Title: Pebp1 Phosphatidylethanolamine-binding protein 1, Rattus norvegicus [P31044]

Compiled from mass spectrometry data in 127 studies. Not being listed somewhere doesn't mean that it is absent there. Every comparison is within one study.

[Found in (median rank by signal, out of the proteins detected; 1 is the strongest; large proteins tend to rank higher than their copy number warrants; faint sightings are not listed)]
• testis — rank 8 of 3000 (4 studies, 2 to 42)
• Sertoli cells — rank 20 of 4400 (1 study)
• cerebellar white matter — rank 22 of 4900 (1 study)
• trigeminal ganglion — rank 24 of 4800 (1 study)
• spermatids — rank 24 of 4200 (1 study)
• cerebral cortex — rank 29 of 3900 (1 study)
• spinal cord — rank 36 of 5500 (4 studies, 17 to 91)
• spermatocytes — rank 34 of 4300 (1 study)
• ovary — rank 26 of 2400 (1 study)
• cerebellum molecular layer — rank 42 of 5100 (1 study)
• PC12 cells — rank 37 of 3600 (3 studies, 24 to 38)
• cultured neuronal cells — rank 53 of 6300 (1 study)
• medial amygdala — rank 54 of 4500 (1 study)
• hippocampus — rank 53 of 4000 (11 studies, middle half 44 to 120)
• thymus — rank 54 of 3800 (1 study)
• nucleus accumbens — rank 73 of 5900 (2 studies, 41 to 100)
• neocortex — rank 56 of 3300 (1 study)
• brain — rank 63 of 3200 (9 studies, middle half 56 to 110)
• cortical neurons — rank 70 of 3300 (2 studies, 61 to 79)
• cochlea — rank 55 of 2000 (1 study)
• submandibular gland — rank 91 of 4700 (1 study)
• retina — rank 32 of 520 (2 studies, 25 to 40)
• spinal dorsal horn — rank 60 of 1700 (1 study)
• frontal cortex — rank 120 of 5800 (2 studies, 100 to 130)
• astrocytes — rank 82 of 2200 (2 studies, 81 to 84)
• cardiac fibroblasts — rank 93 of 2800 (1 study)
• right atrium — rank 140 of 5700 (1 study)
• INS-1 832/13 cells — rank 100 of 3200 (1 study)
• medial prefrontal cortex — rank 120 of 4500 (1 study)
• INS-1 cells — rank 140 of 5000 (1 study)
• kidney — rank 120 of 4000 (6 studies, 60 to 270)
• muscle — rank 75 of 1400 (1 study)
• left ventricle — rank 150 of 5400 (1 study)
• cardiomyocytes — rank 120 of 3500 (4 studies, 79 to 470)
• left atrium — rank 160 of 5600 (1 study)
• C6 cells — rank 71 of 1100 (2 studies, 53 to 89)
• primary hepatocytes — rank 100 of 2200 (1 study)
• heart left ventricle — rank 130 of 3000 (6 studies, 58 to 360)
• ependymal cells — rank 78 of 1100 (1 study)
• right ventricle — rank 130 of 3200 (2 studies, 120 to 140)
• bronchoalveolar lavage fluid — rank 54 of 470 (1 study)
• neurointermediate lobe of pituitary — rank 220 of 7400 (2 studies, 220 to 230)
• liver — rank 140 of 3000 (14 studies, middle half 110 to 160)
• primitive heart tube — rank 240 of 7100 (1 study)
• prostate — rank 180 of 3900 (1 study)
• lateral septum — rank 180 of 3800 (1 study)
• INS-1E cells — rank 230 of 6300 (2 studies, 180 to 280)
• heart — rank 140 of 2100 (14 studies, middle half 120 to 210)
• plantaris muscle — rank 110 of 1100 (1 study)
• visual cortex — rank 140 of 1900 (1 study)
• kidney tubules — rank 250 of 5900 (1 study)
• skeletal muscle — rank 180 of 2600 (2 studies, 160 to 190)
• heart ventricle — rank 160 of 2100 (1 study)
• heart primordium — rank 300 of 7200 (1 study)
• colon — rank 180 of 1800 (1 study)
• lung — rank 300 of 5100 (3 studies, 250 to 320)
• bone marrow mesenchymal stromal cells — rank 440 of 7300 (1 study)
• glomerulus — rank 440 of 6200 (1 study)
• spleen — rank 290 of 2600 (1 study)
• urine — rank 250 of 1900 (1 study)
• RCS cells — rank 370 of 3400 (1 study)
• tibialis anterior muscle — rank 200 of 640 (1 study)
• atrial cardiomyocytes — rank 610 of 4400 (1 study)
• oligodendrocyte precursor cells — rank 590 of 3400 (1 study)
• NR8383 macrophages — rank 390 of 1300 (1 study)
• periodontal ligament — rank 300 of 600 (1 study)
• NR8383 cells — rank 770 of 3700 (2 studies, 400 to 1100)
• cerebrospinal fluid — rank 310 of 480 (1 study)
• cardiomyocyte-neuron co-culture — rank 840 of 2500 (1 study)
• blood — rank 690 of 1400 (1 study)

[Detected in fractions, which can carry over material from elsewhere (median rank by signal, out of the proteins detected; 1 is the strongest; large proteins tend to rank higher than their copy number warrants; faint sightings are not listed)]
• spermatids, manchette — rank 20 of 1700 (1 study)
• INS-1E cells, cytoplasm — rank 45 of 6800 (1 study)
• juxtamedullary renal cortex, depleted of abundant proteins — rank 24 of 1500 (1 study)
• outer renal cortex, depleted of abundant proteins — rank 27 of 1500 (1 study)
• cultured neuronal cells, culture medium — rank 45 of 2900 (1 study)
• PC12 cells, culture medium — rank 36 of 1600 (2 studies, 26 to 47)
• prefrontal cortex, synaptosol — rank 52 of 850 (1 study)
• prefrontal cortex, cytosol — rank 63 of 1200 (2 studies)
• striatum, membranes — rank 97 of 2400 (1 study)
• hippocampus, synaptoneurosomes — rank 140 of 3800 (1 study)
• prefrontal cortex, non-synaptic mitochondria — rank 93 of 960 (1 study)
• frontal cortex, synaptosomes — rank 250 of 6700 (1 study)
• C6 cells, culture medium — rank 79 of 630 (1 study)
• primary hepatocytes, culture medium — rank 93 of 720 (1 study)
• cultured neurons, membranes — rank 320 of 2300 (1 study)
• hippocampus, synaptosomes — rank 310 of 2100 (1 study)
• NR8383 cells, culture medium — rank 200 of 780 (1 study)
• liver, microsomes — rank 610 of 5400 (1 study)
• prefrontal cortex, synaptosomes — rank 380 of 1800 (1 study)
• INS-1E cells, nucleus — rank 2700 of 9300 (1 study)

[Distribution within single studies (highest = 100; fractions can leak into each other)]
• testis 100, heart 38, brain 34, liver 27, down to lung 7
• testis 100, kidney 17, skeletal muscle 11, lung 5
• testis 100, brain 37, kidney 26, liver 22
• fractions of INS-1E cells: cytoplasm 100, whole 20, nucleus 1, membranes 1

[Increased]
• 3 days of differentiation vs undifferentiated myoblasts, in membrane-enriched fraction of rat L6 myoblast cell line differentiated into myotubes: 1.4x (n=3)
• 7-day myotubes vs undifferentiated myoblasts, in membrane-enriched fraction of rat L6 myoblast cell line differentiated into myotubes: 2.8x (n=3)
• pregnancy (day 18 of gestation) vs non-pregnant, in liver of adult female Wistar rats: 1.8x (n=7)
• ZSF1 obese HFpEF vs WKY control, in liver of rats: 1.6x (n=5)

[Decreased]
• bile acid diet (1% w/w, 10 days) vs control diet, in colonic epithelial cells isolated from male Wistar Munich rats: 1.3x (n=5)
• Tbx18 transduction vs GFP transduction, in neonatal rat ventricular myocytes in culture: 1.3x (n=5)

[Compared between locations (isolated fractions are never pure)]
• synaptic vesicle fraction vs synaptosome fraction, in Rattus norvegicus brain: 8.3x lower (n=3)
• brain vs liver, in Rattus norvegicus: 1.8x higher (n=3)
• cytoplasm vs total lysate, in Rattus norvegicus INS-1E cells: 3.9x higher (n=3)
• membrane fraction vs total lysate, in Rattus norvegicus INS-1E cells: 36x lower (n=3)
• nucleus vs total lysate, in Rattus norvegicus INS-1E cells: 22x lower (n=3)
• kidney vs lung, in Rattus norvegicus: 3.9x higher (n=8, technical repeats)
• tubules vs glomeruli, after ex vivo perifusion, in Rattus norvegicus: 2.1x higher (n=3)
• left atrium vs left ventricle, in heart tissue of rats: 1.8x lower (n=3)
• lung vs kidney, in Rattus norvegicus: 3.5x lower (n=4)
• testis vs liver, both fresh frozen, in Rattus norvegicus: 3.8x higher (n=4)
• testis vs kidney, in Rattus norvegicus: 6.1x higher (n=4)
• testis vs liver, in Rattus norvegicus: 3.1x higher (n=3)

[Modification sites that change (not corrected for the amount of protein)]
• S51 phosphorylation (P31044): myocardial hypertrophy and fibrosis model vs control, in rat cardiac cells in an in vitro model of myocardial hypertrophy and fibrosis: 12x higher (n=3)